## Protein content of wild-type mouse cortex and hippocampus [1-365 of 2190]

Cortex and hippocampus were dissected from wild-type mice, pooled per animal and analysed by label-free proteomics. These animals are the control group of a study on chaperone-mediated autophagy (CMA), a lysosomal pathway that selectively degrades cytosolic proteins, including several linked to neurodegeneration.

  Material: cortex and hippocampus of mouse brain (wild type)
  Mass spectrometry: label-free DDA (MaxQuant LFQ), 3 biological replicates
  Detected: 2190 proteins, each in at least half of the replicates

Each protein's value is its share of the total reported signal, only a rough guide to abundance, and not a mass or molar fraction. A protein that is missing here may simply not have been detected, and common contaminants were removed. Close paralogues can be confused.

Actb: 3.8%; Tubb4b: 3.5%; Tuba1b: 3.4%; Mbp: 3.4%; Atp1a3: 1.9%; Gapdh: 1.8%; Dpysl2: 1.6%; Aldoa: 1.6%; Atp5f1b: 1.4%.
Camk2a: 1.4%; Ywhaz: 1.2%; Tubb2a: 1.1%; Ckb: 1.1%; Atp5f1a: 1%; Ppia: 0.99%; Hspa8: 0.99%; Sptan1: 0.98%; Pkm: 0.96%.
Mdh2: 0.91%; Eno1: 0.88%; H2bc7/Hist1h2bp/H2bc3/…: 0.86%; Cltc: 0.84%; Stxbp1: 0.78%; Sptbn1: 0.75%; Syn1: 0.71%; Gnao1: 0.68%; Calm1: 0.65%.
Cnp: 0.62%; Glul: 0.6%; Tpi1: 0.6%; Ywhag: 0.58%; Dnm1: 0.56%; Aco2: 0.55%; Eno2: 0.55%; Pgk1: 0.53%; Tubb3: 0.5%.
Slc25a5: 0.47%; Slc1a2: 0.45%; Pgam1: 0.44%; Hk1: 0.44%; Got2: 0.44%; Mdh1: 0.43%; Nsf: 0.42%; H3c2: 0.4%; H4c1: 0.4%.
Atp1a2: 0.39%; Ldhb: 0.37%; Snca: 0.37%; Atp6v1a: 0.37%; Tubb4a: 0.36%; Atp6v1b2: 0.36%; Tuba1a: 0.35%; Gnb1: 0.34%; Gdi1: 0.33%.
Ina: 0.33%; Snap25: 0.32%; Atp1a1: 0.31%; Atp1b1: 0.3%; Hspd1: 0.3%; Vdac1: 0.29%; Pacsin1: 0.28%; Camk2b: 0.28%; Tuba4a: 0.28%.
Map2: 0.27%; Got1: 0.27%; Septin7: 0.27%; Ckmt1: 0.27%; Cfl1: 0.26%; Tppp: 0.26%; Gpi: 0.26%; Actc1/Actg2/Acta2/…: 0.25%; Uqcrc1: 0.25%.
Aldoc: 0.25%; Nefl: 0.25%; Nefm: 0.25%; Hsp90ab1: 0.25%; Syn2: 0.24%; Uchl1: 0.22%; Cs: 0.22%; Slc25a4: 0.22%; Tubb5: 0.22%.
Ppp3ca: 0.22%; Map1a: 0.22%; Septin5: 0.22%; Idh3a: 0.21%; Glud1: 0.21%; Plp1: 0.21%; Mapt: 0.2%; Uqcrc2: 0.2%; Sh3gl2: 0.2%.
Atp2b2: 0.2%; Ywhab: 0.2%; Ywhae: 0.2%; Crmp1: 0.19%; Stx1b: 0.19%; Hnrnpa2b1: 0.19%; Hsp90aa1: 0.19%; Uba1: 0.18%; H2aj/H2ac12/H2ac15/…: 0.18%.
Thy1: 0.18%; Dync1h1: 0.17%; Atp5po: 0.17%; Mink1: 0.17%; H1-4: 0.17%; Atp6v1e1: 0.17%; Syt1: 0.17%; Nrgn: 0.17%; Eef1a2: 0.16%.
Pdha1: 0.16%; Map6: 0.16%; Dbi: 0.16%; Cox4i1: 0.16%; Dld: 0.16%; Tkt: 0.16%; Ap2a1: 0.15%; Ncam1: 0.15%; Actn1: 0.15%.
Cntn1: 0.15%; Vdac2: 0.15%; Gnb2: 0.15%; Ank2: 0.15%; Cox6b1: 0.15%; Ap2b1: 0.14%; Vcp: 0.14%; Gfap: 0.14%; Slc25a3: 0.14%.
Ppp2r1a: 0.14%; Atp2b1: 0.14%; Stmn1: 0.14%; Pebp1: 0.13%; Ywhah: 0.13%; Atp6v1g2: 0.13%; Pygb: 0.13%; Sncb: 0.13%; Rab3a: 0.13%.
Atp5pd: 0.13%; Atp6v0a1: 0.13%; Snap91: 0.12%; Prdx5: 0.12%; Ap2m1: 0.12%; Tnr: 0.12%; Prkcg: 0.12%; Immt: 0.12%; Ndufs1: 0.12%.
Eef2: 0.12%; Sod1: 0.12%; Acat1: 0.12%; Nptn: 0.11%; Map1b: 0.11%; Cox5a: 0.11%; Pfkm: 0.11%; Sucla2: 0.11%; Basp1: 0.11%.
Atp1b2: 0.11%; Slc25a12: 0.11%; Clta: 0.11%; Lsamp: 0.11%; Gstm1: 0.11%; Bsn: 0.11%; Ldha: 0.11%; Syngap1: 0.11%; Pdhb: 0.11%.
Hspa9: 0.11%; Tpm3: 0.11%; Atp2a2: 0.11%; Add1: 0.1%; Amph: 0.1%; Nme1: 0.1%; Plec: 0.1%; Fscn1: 0.099%; Rac1: 0.097%.
Hspa4: 0.096%; Prkcb: 0.096%; Synj1: 0.095%; Napb: 0.094%; Crym: 0.094%; Sdha: 0.094%; Suclg1: 0.092%; Hspe1: 0.092%; Gstp1/Gstp2: 0.091%.
Septin3: 0.091%; Cox5b: 0.091%; Fh: 0.091%; Ogdh: 0.09%; Abat: 0.09%; Gatd3: 0.09%; Gpd2: 0.089%; Prdx2: 0.088%; Atp5pb: 0.087%.
Prdx6: 0.086%; Epb41l3: 0.086%; Hspa5: 0.085%; Ap2a2: 0.085%; Gls: 0.085%; H2bc4/H2bc9: 0.085%; Bin1: 0.084%; Nfasc: 0.084%; Dlg4: 0.084%.
Vamp2: 0.084%; Atp6v1h: 0.083%; Park7: 0.083%; Gdi2: 0.083%; Myh10: 0.082%; Uqcrb: 0.082%; Bcan: 0.08%; Ywhaq: 0.079%; Cox6a1: 0.079%.
Tagln3: 0.079%; H1-0: 0.078%; Slc25a22: 0.077%; Ttn: 0.077%; Atp5f1c: 0.077%; Plcb1: 0.076%; Wdr1: 0.076%; Oxct1: 0.075%; Pfkp: 0.075%.
Dlat: 0.073%; Sfxn3: 0.073%; Ncdn: 0.072%; Lasp1: 0.072%; Idh3g: 0.071%; Lrrc4b: 0.07%; Cplx2: 0.07%; Phb1: 0.07%; Igsf8: 0.069%.
Opa1: 0.069%; Mapk1: 0.069%; Ahcyl1: 0.069%; Hspa12a: 0.068%; Cycs: 0.068%; Acot7: 0.068%; Hnrnpu: 0.068%; Hnrnpk: 0.068%; Cadps: 0.068%.
Septin11: 0.068%; Aldh5a1: 0.068%; Tufm: 0.067%; Arhgdia: 0.067%; Prdx1: 0.067%; Stip1: 0.067%; Ndufv1: 0.066%; Hint1: 0.066%; Napg: 0.066%.
Coro1a: 0.065%; Gda: 0.065%; Cpne6: 0.064%; Hnrnpa3: 0.063%; Usp5: 0.063%; Sv2a: 0.063%; Dnm1l: 0.062%; Myo5a: 0.062%; Pdia3: 0.061%.
Ak1: 0.061%; Pfn2: 0.061%; Fth1: 0.061%; Rps6: 0.06%; Eef1a1: 0.06%; Actg1: 0.059%; Cadm3: 0.059%; H2ac20/Hist2h2aa1: 0.059%; Ncan: 0.059%.
Pdxk: 0.058%; Ndufa9: 0.057%; Ndufa10: 0.057%; Mt3: 0.057%; Ndrg2: 0.057%; Efhd2: 0.056%; Atp6v1c1: 0.056%; Rhob: 0.056%; Dlg2: 0.055%.
Cct2: 0.055%; Uqcrh: 0.055%; Septin8: 0.054%; Atp5if1: 0.054%; Hnrnpl: 0.054%; Fkbp1a: 0.053%; Cend1: 0.053%; Camkv: 0.053%; Camk2d: 0.052%.
Atp5f1e: 0.052%; Cttn: 0.052%; Phf24: 0.051%; Cox6c: 0.051%; Tomm70: 0.051%; Rhoa/Rhoc: 0.051%; Map2k1: 0.051%; Hspa4l: 0.051%; Sh3bgrl3: 0.051%.
Actr3: 0.05%; H3-3a/H3-5: 0.05%; Stx1a: 0.05%; Septin6: 0.05%; Ppp2ca: 0.05%; Slc12a5: 0.05%; Psd3: 0.05%; Pfn1: 0.049%; Cap1: 0.049%.
Cyfip2: 0.049%; Arpc1a: 0.049%; Hsp90b1: 0.049%; Dlst: 0.049%; Mif: 0.049%; Icam5: 0.049%; Ndufa8: 0.048%; Ntm: 0.048%; Coro1c: 0.048%.
Cltb: 0.048%; Ndufa7: 0.048%; Cct3: 0.047%; Nipsnap1: 0.047%; Nefh: 0.047%; Atp6v0d1: 0.047%; Fasn: 0.047%; Phb2: 0.047%; Cct4: 0.047%.
Rps27a: 0.047%; Capza2: 0.047%; Vdac3: 0.046%; Atp2b4: 0.046%; Gpm6a: 0.046%; Add2: 0.046%; Gnai2: 0.045%; Dynll1: 0.045%; Oxr1: 0.045%.
Ndufa2: 0.044%; Taldo1: 0.044%; Pcbp1: 0.044%; Epb41l1: 0.044%; Mtco2: 0.044%; Uqcrq: 0.043%; Nfs1: 0.043%; Vim: 0.043%; Arpc4: 0.043%.
Npepps: 0.043%; Atp6v1d: 0.043%; Akr1a1: 0.043%; Phgdh: 0.042%; Actn4: 0.042%; Cisd1: 0.042%; Acly: 0.042%; Actr2: 0.042%; Atp5me: 0.042%.
Cct8: 0.042%; Fabp5: 0.042%; Ndufs6: 0.041%; Qdpr: 0.041%; Eef1g: 0.041%; Dpysl3: 0.041%; Rab1a: 0.041%; Cadm2: 0.041%; Homer1: 0.041%.
Sdhb: 0.041%; Apoe: 0.041%; Hsph1: 0.04%; Sfpq: 0.04%; Atp5mf: 0.04%; Hnrnpd: 0.04%; Ca2: 0.04%; Ube2n: 0.04%; Ncald: 0.04%.
Dbn1: 0.039%; Ddah1: 0.039%; Ctbp1: 0.039%; Cct6a: 0.039%; Slc3a2: 0.039%.

Cytoskeletal proteins, glycolytic enzymes, the neuronal Na+/K+-ATPase alpha-3 subunit and myelin basic protein lead the list, as expected for brain tissue rich in neurons and myelin.